## Rattus norvegicus Sh3bgrl2 – SH3 domain-binding glutamic acid-rich-like protein

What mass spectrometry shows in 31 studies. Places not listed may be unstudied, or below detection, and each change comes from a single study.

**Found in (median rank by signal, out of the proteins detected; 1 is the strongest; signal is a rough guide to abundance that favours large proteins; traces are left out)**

  cerebral cortex — no. 850 of 3900 (1 study)
  submandibular gland — no. 1200 of 4700 (1 study)
  glomerulus — no. 1500 of 6200 (1 study)
  hippocampus — no. 1500 of 4400 (9 studies, middle half 1400 to 2100)
  trigeminal ganglion — no. 1600 of 4800 (1 study)
  liver — no. 1900 of 5600 (2 studies, 1500 to 2200)
  INS-1E cells — no. 2700 of 10000 (1 study)
  neocortex — no. 1600 of 3300 (1 study)
  nucleus accumbens — no. 2300 of 5900 (2 studies, 1800 to 2800)
  frontal cortex — no. 2300 of 5800 (2 studies, 1800 to 2800)
  kidney tubules — no. 2400 of 5900 (1 study)
  cerebellar white matter — no. 2300 of 4900 (1 study)
  medial amygdala — no. 2200 of 4500 (1 study)
  spinal cord — no. 2700 of 6700 (2 studies, 1800 to 3700)
  brain — no. 2100 of 3300 (3 studies, 1200 to 4000)
  kidney — no. 3000 of 6200 (4 studies, 1600 to 4100)
  cerebellum molecular layer — no. 3000 of 5100 (1 study)
  medial prefrontal cortex — no. 2900 of 4500 (1 study)
  INS-1 cells — no. 3000 of 4600 (1 study)
  testis — no. 3900 of 5600 (1 study)
  heart primordium — no. 4700 of 7200 (1 study)

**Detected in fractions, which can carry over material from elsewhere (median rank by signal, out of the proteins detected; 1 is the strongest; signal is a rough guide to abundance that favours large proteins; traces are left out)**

  INS-1E cells, nucleus — no. 1900 of 9300 (1 study)
  INS-1E cells, cytoplasm — no. 1700 of 6800 (1 study)
  frontal cortex, synaptosomes — no. 1700 of 6700 (1 study)

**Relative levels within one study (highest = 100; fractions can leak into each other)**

  kidney 100, testis 39, lung 25
  fractions of INS-1E cells: cytoplasm 100, nucleus 93, whole 46, membranes 13

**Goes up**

  angiotumoroids of primary rat breast tumor cells co-cultured with adipose-derived microvascular fragments in low-attachment culture vs spheroids of primary rat breast tumor cells grown in low-attachment culture | angiotumoroid (tumor cells plus microvascular fragments) vs tumor cell spheroid | 2-fold (n=4)
  spinal cord of adult Sprague-Dawley rats | cryoapplication spinal cord injury site vs intact (15 h) | 1.8-fold (n=2)

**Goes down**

  colonic epithelial cells isolated from male Wistar Munich rats | bile acid diet (1% w/w, 10 days) vs control diet | 1.5-fold (n=5)

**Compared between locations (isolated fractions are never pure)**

  Rattus norvegicus | brain vs liver | 3.4-fold higher (n=3)
  Rattus norvegicus INS-1E cells | membrane fraction vs total lysate | 4.3-fold lower (n=3)
  Rattus norvegicus INS-1E cells | nucleus vs total lysate | 1.8-fold higher (n=3)
  Rattus norvegicus | lung vs kidney | 4.1-fold lower (n=4)
  Rattus norvegicus | testis vs kidney | 2.5-fold lower (n=4)